Mastermind-like protein 1 (MAML1), Homo sapiens

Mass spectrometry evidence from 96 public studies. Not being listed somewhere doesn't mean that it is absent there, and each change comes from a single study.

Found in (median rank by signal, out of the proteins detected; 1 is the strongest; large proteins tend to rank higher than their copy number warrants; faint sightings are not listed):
* LP-1 cells  rank 1900 of 8100 (1 study)
* OPM-2 cells  rank 2500 of 8100 (1 study)
* pancreas  rank 2200 of 6200 (1 study)
* colon organoids  rank 3300 of 7500 (1 study)
* BeWo b30 cells  rank 2300 of 3300 (1 study)
* A375 cells  rank 3500 of 7400 (2 studies, 1800 to 5100)
* trophectoderm-like cells  rank 3800 of 8600 (1 study)
* cancer cell lines  rank 3700 of 7300 (1 study)
* transplanted colon organoids  rank 3700 of 6700 (1 study)
* HaCaT cells (Homo sapiens with Human alphaherpesvirus 1)  rank 3700 of 6600 (1 study)
* MDA-MB-468 cells  rank 4900 of 11000 (1 study)
* MDA-MB-231 cells  rank 4800 of 9400 (3 studies, 3100 to 6100)
* LS180 cells  rank 5200 of 11000 (1 study)
* MD55A3 cells  rank 4400 of 7700 (1 study)
* blastocyst  rank 3800 of 5800 (1 study)
* Jurkat cells  rank 4500 of 8100 (4 studies, 3400 to 6100)
* embryonic stem cells  rank 4800 of 9000 (1 study)
* HCT116 cells  rank 5100 of 9700 (2 studies, 4500 to 5700)
* HEK293T cells  rank 4800 of 8100 (7 studies, 1400 to 6200)
* foreskin fibroblasts  rank 5000 of 9000 (1 study)
* induced pluripotent stem cells  rank 4800 of 8000 (4 studies, 2800 to 5800)
* HaCaT cells  rank 4700 of 7500 (2 studies, 3500 to 5900)
* MCF-7 cells  rank 4900 of 7900 (4 studies, 3500 to 5800)
* Merkel cell carcinoma xenograft tumor (Homo sapiens with Mus musculus)  rank 5700 of 11000 (1 study)
* KBM-7 cells  rank 4800 of 7500 (1 study)
* HEK293 cells  rank 5000 of 8100 (4 studies, 4100 to 6100)
* 1321N1 cells  rank 5900 of 11000 (1 study)
* D283 Med cells  rank 5600 of 9600 (1 study)
* SK-N-BE(2) cells  rank 5000 of 7600 (1 study)
* MIA PaCa-2 cells  rank 5000 of 7400 (2 studies, 4200 to 5800)
* cultured breast cell line  rank 4800 of 6900 (1 study)
* lentoid bodies  rank 5500 of 8700 (1 study)
* HMC3 cells  rank 5400 of 8200 (1 study)
* U2OS cells  rank 5600 of 8700 (1 study)
* Huh7 cells  rank 5900 of 9800 (3 studies, 2300 to 6000)
* prostate cancer cells  rank 5900 of 9600 (1 study)
* embryoid bodies  rank 6000 of 9500 (1 study)
* KYSE-270 cells  rank 5600 of 8300 (1 study)
* SEM cells  rank 5700 of 8100 (1 study)
* head and neck squamous cell carcinoma tumor  rank 6100 of 9200 (1 study)
* T-REx-293 cells  rank 6100 of 8900 (1 study)
* SK-MEL-28 cells  rank 6900 of 11000 (1 study)

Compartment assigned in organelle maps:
* nucleus  NCI-H1568 cells, NCI-H1975 cells, NCI-H2009 cells, NCI-H727 cells, HEK293 cells
* nucleosol  HCC827 cells, MCF7 cells, NCI-H322 cells

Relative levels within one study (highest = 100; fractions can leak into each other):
* HEK293T cells 100, Jurkat cells 82, CAL-33 cells 75, SK-N-AS cells 46

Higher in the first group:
* MG132 (from 2 h after infection) vs no MG132, in vaccinia virus infection at 12 h — human HFFF-TERT fibroblasts — 1.9x (n=3)
* induced hepatocytes vs iPSCs, both control — induced hepatocytes differentiated from human iPSCs in culture vs human induced pluripotent stem cells — 4.4x (n=5)
* MALAT1 knockdown vs negative control — human LM3 hepatocellular carcinoma cells — quantified only in MALAT1 knockdown (n=3)
* hydroxychloroquine vs water control — human MIA PaCa-2 pancreatic cancer cells — quantified only in HCQ (n=3)

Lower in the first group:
* cortical organoids (IDMA medium) vs undifferentiated iPSCs — 10-week cortical organoids differentiated from human induced pluripotent stem cells vs human induced pluripotent stem cells (UCLiOO017-A-1 line) — quantified only in iPSC (n=3)
* gefitinib-resistant HCC827/GR vs parental HCC827 — human HCC827 lung adenocarcinoma cells — quantified only in HCC827 parental (n=3)
* auxin-induced UPF1 depletion (12 h) vs DMSO — human HCT116 cells with auxin-inducible degron-tagged UPF1 — 1.5x (n=3)
* auxin-induced UPF1 depletion (18 h) vs DMSO — human HCT116 cells with auxin-inducible degron-tagged UPF1 — 1.7x (n=5)
* NDUFA8 knockout vs wild type — human HEK293T cells — 2.6x (n=3)
* miR-34a vs negative control siRNA — human HEK293T cells — 1.4x (n=5)
* acetaminophen vs DMSO vehicle — human HepG2 hepatoma cells — 1.5x (n=3)
* Torin2 (24 h) vs DMSO — human HMC3 microglial cells — 2.4x (n=3)
* PHD2 and GSTP1 double knockout vs control — human HT29 colorectal cancer cells — 1.7x (n=3)
* Ngn2-induced neurons (18 days) vs hiPSCs — human hiPSC-derived Ngn2-induced neurons vs human hiPSCs — 16x (n=2)
* day 8 vs day 0 of neuronal differentiation — H9 human embryonic stem cells differentiating into induced neurons by NGN2 induction — 1.6x (n=2)
* day 10 vs day 0 of neuronal differentiation — H9 human embryonic stem cells differentiating into induced neurons by NGN2 induction — 1.7x (n=2)
* day 12 vs day 0 of neuronal differentiation — H9 human embryonic stem cells differentiating into induced neurons by NGN2 induction — 1.9x (n=2)
* day 10 of neuronal differentiation vs undifferentiated iPSCs — human KOLF2.1J iPSCs differentiated into neurons in culture — 11x (n=5)
* day 14 of neuronal differentiation vs undifferentiated iPSCs — human KOLF2.1J iPSCs differentiated into neurons in culture — quantified only in day 0 (n=5)
* day 21 of neuronal differentiation vs undifferentiated iPSCs — human KOLF2.1J iPSCs differentiated into neurons in culture — quantified only in day 0 (n=5)
* day 4 of differentiation vs day 0 iPSCs — human Ff-I01 iPSCs differentiated into hepatocyte-like cells in 2D culture — 1.5x (n=2)
* day 7 of differentiation vs day 0 iPSCs — human Ff-I01 iPSCs differentiated into hepatocyte-like cells in 2D culture — 1.5x (n=3)
* day 11 of differentiation vs day 0 iPSCs — human Ff-I01 iPSCs differentiated into hepatocyte-like cells in 2D culture — 1.4x (n=3)
* day 13 of differentiation vs day 0 iPSCs — human Ff-I01 iPSCs differentiated into hepatocyte-like cells in 2D culture — 1.8x (n=3); this study has 2 more such comparisons
* STARD7 shRNA knockdown vs control shRNA — human MCF7 breast cancer cells — 2.3x (n=3)
* palbociclib (7 days) vs DMSO, in serum-containing medium — human MDA-MB-231 breast cancer cells — 1.6x (n=2)
* palbociclib (7 days) vs DMSO, serum-free medium for the last 24 h — human MDA-MB-231 breast cancer cells — 1.6x (n=3)
* IFN-γ (48 h) vs no IFN-γ, both with negative control siRNA — human NCI-H1944 lung adenocarcinoma cells — 1.5x (n=3)
* PRLX-93936 (500 nM, 10 h) vs DMSO — human PANC-1 pancreatic cancer cells — 2.1x (n=3)
* RMC-7977 (168 h) vs DMSO — human PANC-1 pancreatic cancer cells — 1.9x (n=3)
* 5 uM brequinar (24 h) vs DMSO — human PaTu-8988T pancreatic cancer cells — 1.4x (n=3)
* hypoxia vs normoxia, both at pH 7.4 — human SW1222 colorectal cancer cells — 1.9x (n=3)

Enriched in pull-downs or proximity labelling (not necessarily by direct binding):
* anti-SND1 pull-down vs IgG, uninfected cells — co-immunoprecipitations from human A549-ACE2 cells — 2.4x (n=2)
* BirA*-FTO pull-down vs NLS-BirA* — streptavidin BioID pull-downs from human HEK293 T-REx Flp-In cells — quantified only in FTO bait (n=4)
* EYA4-APEX vs cytosolic APEX — APEX proximity-labelling streptavidin pull-downs from human HEK293 cells expressing mu-opioid receptor — 5.2x (n=3)
* full-length RNPS1-UltraID vs NLS-UltraID control — streptavidin pull-downs of biotinylated proteins from human HEK293 Flp-In T-REx cells expressing Myc-UltraID constructs — quantified only in RNPS1 full-length (n=4)
* tLT330-BirA*Flag pull-down vs BirA*Flag alone — streptavidin pull-downs from human HEK293 cells — 4.3x (n=3)
* N-terminal BirA-PAX3-FOXO1 proximity labelling vs BirA alone — streptavidin pull-downs of biotinylated proteins from human HEK293T cells — 33x (n=4)
* C-terminal BirA-PAX3-FOXO1 proximity labelling vs BirA alone — streptavidin pull-downs of biotinylated proteins from human HEK293T cells — 58x (n=4)
* BioID-Myc-EYA4 pull-down vs BioID-Myc alone — streptavidin pull-downs of biotinylated proteins from human HEK293T cells expressing BioID-Myc constructs — 59x (n=4)
* TRMT112-BirA* pull-down vs BirA* alone — BioID streptavidin pull-downs from human HEK293T cells — 2.9x (n=5)
* ZNF746 miniTurbo pull-down (DMSO) vs NLS-miniTurbo control — streptavidin pull-downs of biotinylated proteins from human HEK293T cells expressing miniTurbo fusions — quantified only in ZNF746 DMSO (n=3)
* FOXA1-BioID vs GFP-BioID — streptavidin pull-downs of BioID fusions from human LNCaP cells — quantified only in FOXA1 bait (n=3)
* BirA-TAZ pull-down vs BirA empty — streptavidin BioID pull-downs from human LX-2 hepatic stellate cells — quantified only in BirA-TAZ (n=3)
* ERα-Flag BAR without doxycycline vs with doxycycline (ERα-Flag silenced) — anti-Flag BAR pull-downs from human MCF7-Tet-Off cells with inducible ERα-Flag — 2.5x (n=3)
* TRIM24 pull-down vs IgG — RIME pull-downs from human MCF-7 cells — quantified only in MCF-7 TRIM24 (n=4)
* C/EBPα p42-BirA vs BirA alone — neutravidin pull-downs of biotinylated proteins from human NB4 cells expressing BirA ligase — 20x (n=8)
* C/EBPα p30-BirA vs BirA alone — neutravidin pull-downs of biotinylated proteins from human NB4 cells expressing BirA ligase — 9.3x (n=4)
* FOXA1-BioID vs GFP-BioID — streptavidin pull-downs of BioID fusions from human NCI-H660 cells — quantified only in FOXA1 bait (n=3)
* FOXA2-BioID vs GFP-BioID — streptavidin pull-downs of BioID fusions from human NCI-H660 cells — quantified only in FOXA2 bait (n=3)
* MX2-TurboID fusion vs TurboID released from MX2 (T2A control), no interferon — streptavidin pull-downs of biotinylated proteins from human U87-MG cells expressing doxycycline-induced MX2 constructs with TurboID — quantified only in MX2 -IFN (n=4)

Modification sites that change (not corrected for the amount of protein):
* K112 acetylation (Q92585): MS-275 (3 µM, 24 h) vs untreated — human HAP1 cells — 1.3x lower (n=3)
* K138 acetylation (Q92585): MS-275 (3 µM, 24 h) vs untreated — human HAP1 cells — 1.4x lower (n=3)
* K138 acetylation (Q92585): KANSL2 knockout vs wild type — human JJN3 multiple myeloma cells — 1.4x higher (n=4)
* K166 acetylation (Q92585): HDAC3 knockout with catalytically inactive HDAC3 vs wild type — human HAP1 cells — 1.4x higher (n=3)
* K278 acetylation (Q92585): MS-275 (3 µM, 24 h) vs untreated — human HAP1 cells — 1.6x lower (n=3)
* K405 acetylation (Q92585): MS-275 (3 µM, 24 h) vs untreated — human HAP1 cells — 1.5x lower (n=3)
* K463 acetylation (Q92585): MS-275 (3 µM, 24 h) vs untreated — human HAP1 cells — 1.4x lower (n=3)
* K822 acetylation (Q92585): MS-275 (3 µM, 6 h) vs untreated — human HAP1 cells — 1.3x lower (n=3)
* K822 acetylation (Q92585): MS-275 (3 µM, 24 h) vs untreated — human HAP1 cells — 1.5x lower (n=3)
* S261 phosphorylation (Q92585): copanlisib plus subasumstat (24 h) vs vehicle control (24 h) — human pancreatic ductal adenocarcinoma cells — 2.1x lower (n=3)
* S303 phosphorylation (Q92585): 10% serum (10 min) vs untreated — human cardiac myocytes (HCM) in culture — 8.7x lower (n=4)
* S303 phosphorylation (Q92585): MRTX1257 (24 h) vs DMSO — human NCI-H358 lung cancer cells — 1.4x higher (n=4)
* S303 phosphorylation (Q92585): 10% serum (10 min) vs untreated — human HaCaT cells — 1.6x lower (n=4)
* S303 phosphorylation (Q92585): 10% serum (10 min) vs untreated — human ML-1 cells — 3x lower (n=4)
* S303 phosphorylation (Q92585): 4 days vs 0 min of differentiation — human pluripotent stem cells differentiating into cerebral organoids — 1.5x higher (n=4)
* S303 phosphorylation (Q92585): 8 days vs 0 min of differentiation — human pluripotent stem cells differentiating into cerebral organoids — 1.5x higher (n=4)
* S321 phosphorylation (Q92585): 10% serum (10 min) vs untreated — human DLD-1 cells — 33x lower (n=4)
* S360 phosphorylation (Q92585): 10% serum (10 min) vs untreated — human cardiac myocytes (HCM) in culture — 2x lower (n=4)
* S45 phosphorylation (Q92585): 10% serum (10 min) vs untreated — human ML-1 cells — 27x lower (n=4)
* S45 phosphorylation (Q92585): vvDD-IL2 vaccinia virus infection vs mock — human PANC-1 pancreatic carcinoma cells — 2.1x lower (n=4)
* S451 phosphorylation (Q92585): 4 days vs 0 min of differentiation — human pluripotent stem cells differentiating into cerebral organoids — 1.5x higher (n=4)
* S451 phosphorylation (Q92585): 8 days vs 0 min of differentiation — human pluripotent stem cells differentiating into cerebral organoids — 1.5x higher (n=4)
* S529 phosphorylation (Q92585): 30 min anti-IgM stimulation vs unstimulated, both with DMSO solvent — human BL-2 Burkitt lymphoma cells — 2.4x lower (n=2)
* S529 phosphorylation (Q92585): cisplatin for 24 h vs untreated, V5-CT45 cells — human OVCAR5 ovarian cancer cells — 6.7x higher (n=4)
* S932 phosphorylation (Q92585): 10% serum (10 min) vs untreated — human ML-1 cells — 16x lower (n=4)
* T300 phosphorylation (Q92585): DYRK1A(WT)-SFB overexpression vs parental — human RPE-1 retinal pigment epithelial cells — 1.9x lower (n=4)
* T300 phosphorylation (Q92585): kinase-dead DYRK1A(K188R)-SFB vs wild-type DYRK1A-SFB overexpression — human RPE-1 retinal pigment epithelial cells — 1.5x higher (n=4)